## Atp5mg ATP synthase F(0) complex subunit g, mitochondrial, Rattus norvegicus

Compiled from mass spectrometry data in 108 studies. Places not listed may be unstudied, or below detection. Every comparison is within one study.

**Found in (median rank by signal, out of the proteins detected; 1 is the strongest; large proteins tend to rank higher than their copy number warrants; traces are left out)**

* cerebral cortex	rank 34 of 3900 (1 study)
* heart ventricle	rank 76 of 2100 (1 study)
* left ventricle	rank 140 of 5400 (1 study)
* kidney tubules	rank 160 of 5900 (1 study)
* atrial cardiomyocytes	rank 140 of 4400 (1 study)
* cultured neuronal cells	rank 200 of 6300 (1 study)
* glomerulus	rank 220 of 6200 (1 study)
* left atrium	rank 220 of 5600 (1 study)
* right ventricle	rank 180 of 3200 (2 studies, 130 to 240)
* right atrium	rank 250 of 5700 (1 study)
* heart left ventricle	rank 210 of 3300 (5 studies, 42 to 360)
* primary hepatocytes	rank 180 of 2200 (1 study)
* prostate	rank 250 of 3900 (1 study)
* spinal cord	rank 360 of 5500 (4 studies, 200 to 640)
* frontal cortex	rank 410 of 5800 (2 studies, 270 to 550)
* neocortex	rank 330 of 3300 (1 study)
* heart	rank 280 of 2100 (14 studies, middle half 230 to 300)
* kidney	rank 400 of 4000 (6 studies, 290 to 2200)
* hippocampus	rank 420 of 4200 (10 studies, middle half 280 to 1600)
* cardiomyocytes	rank 380 of 3500 (4 studies, 210 to 1900)
* Sertoli cells	rank 440 of 4400 (1 study)
* brain	rank 410 of 3200 (9 studies, middle half 280 to 520)
* cerebellar white matter	rank 520 of 4900 (1 study)
* muscle	rank 290 of 1400 (1 study)
* cerebellum molecular layer	rank 550 of 5100 (1 study)
* spinal dorsal horn	rank 310 of 1700 (1 study)
* PC12 cells	rank 470 of 3600 (1 study)
* INS-1E cells	rank 690 of 6300 (2 studies, 380 to 1000)
* liver	rank 480 of 3000 (14 studies, middle half 340 to 600)
* plantaris muscle	rank 340 of 1100 (1 study)
* spermatocytes	rank 700 of 4300 (1 study)
* INS-1 832/13 cells	rank 620 of 3200 (1 study)
* gastrocnemius muscle	rank 220 of 400 (1 study)
* bone marrow mesenchymal stromal cells	rank 1000 of 7300 (1 study)
* thymus	rank 800 of 3800 (1 study)
* NR8383 cells	rank 800 of 3700 (2 studies, 760 to 830)
* lung	rank 950 of 5100 (3 studies, 800 to 3200)
* NR8383 macrophages	rank 500 of 1300 (1 study)
* skeletal muscle	rank 710 of 2600 (2 studies, 200 to 1200)
* neurointermediate lobe of pituitary	rank 1200 of 7400 (2 studies, 1200 to 1300)
* liver microtissues	rank 420 of 880 (1 study)
* medial amygdala	rank 960 of 4500 (1 study)
* ovary	rank 740 of 2400 (1 study)
* testis	rank 900 of 3000 (4 studies, 650 to 2800)
* spermatids	rank 1100 of 4200 (1 study)
* colon	rank 700 of 1800 (1 study)
* cochlea	rank 750 of 2000 (1 study)
* cardiomyocyte-neuron co-culture	rank 880 of 2500 (1 study)
* nucleus accumbens	rank 1500 of 5900 (2 studies, 430 to 2500)
* ependymal cells	rank 720 of 1100 (1 study)
* spleen	rank 1100 of 2600 (1 study)
* blood	rank 890 of 1400 (1 study)
* cardiac fibroblasts	rank 1300 of 2800 (1 study)
* RCS cells	rank 1400 of 3400 (1 study)
* cortical neurons	rank 1400 of 3300 (2 studies, 1000 to 1800)
* C6 cells	rank 900 of 1300 (1 study)
* visual cortex	rank 1100 of 1900 (1 study)
* astrocytes	rank 1800 of 3700 (1 study)
* lateral septum	rank 1900 of 3800 (1 study)
* trigeminal ganglion	rank 2600 of 4800 (1 study)
* INS-1 cells	rank 3400 of 5000 (1 study)
* primitive heart tube	rank 4900 of 7100 (1 study)

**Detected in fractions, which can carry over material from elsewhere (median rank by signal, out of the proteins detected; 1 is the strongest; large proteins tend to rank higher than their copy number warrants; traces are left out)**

* liver, microsomes	rank 49 of 5400 (1 study)
* INS-1E cells, membranes	rank 160 of 9300 (1 study)
* right ventricle, mitochondria	rank 140 of 2500 (1 study)
* kidney, mitochondria	rank 120 of 810 (1 study)
* striatum, membranes	rank 210 of 2400 (1 study)
* frontal cortex, synaptosomes	rank 380 of 6700 (1 study)
* prefrontal cortex, synaptosomes	rank 280 of 1800 (1 study)
* heart, mitochondria	rank 200 of 790 (1 study)
* hippocampus, synaptosomes	rank 490 of 2100 (1 study)
* INS-1E cells, nucleus	rank 1200 of 9300 (1 study)

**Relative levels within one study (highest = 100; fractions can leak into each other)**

* right ventricle 100, left ventricle 98, left atrium 36, right atrium 34
* heart 100, skeletal muscle 61, brain 46, kidney 38, down to spleen 4
* skeletal muscle 100, kidney 94, testis 31, lung 24
* brain 100, kidney 100, liver 61, testis 39
* fractions of INS-1E cells: membranes 100, whole 37, nucleus 16

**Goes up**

* 3 days of differentiation vs undifferentiated myoblasts — membrane-enriched fraction of rat L6 myoblast cell line differentiated into myotubes — 1.7× (n=3)
* 7-day myotubes vs undifferentiated myoblasts — membrane-enriched fraction of rat L6 myoblast cell line differentiated into myotubes — 2.1× (n=3)

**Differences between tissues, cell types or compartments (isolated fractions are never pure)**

* brain vs liver — Rattus norvegicus — 1.6× higher (n=3)
* cardiac fibroblasts vs cardiomyocytes — Rattus norvegicus — 3.9× lower (n=3)
* membrane fraction vs total lysate — Rattus norvegicus INS-1E cells — 2.1× higher (n=3)
* nucleus vs total lysate — Rattus norvegicus INS-1E cells — 2.4× lower (n=3)
* kidney vs lung — Rattus norvegicus — 5.7× higher (n=8, technical repeats)
* kidney vs liver — Rattus norvegicus — 1.5× higher (n=3)
* tubules vs glomeruli, after ex vivo perifusion — Rattus norvegicus — 2.1× higher (n=3)
* left atrium vs left ventricle — heart tissue of rats — 2.5× lower (n=3)
* lung vs kidney — Rattus norvegicus — 4.2× lower (n=4)
* skeletal muscle vs liver, both fresh frozen — Rattus norvegicus — 2.3× higher (n=4)
* right atrium vs right ventricle — heart tissue of rats — 2.9× lower (n=3)
* testis vs liver, both fresh frozen — Rattus norvegicus — 2.6× lower (n=4)
* testis vs kidney — Rattus norvegicus — 2.9× lower (n=4)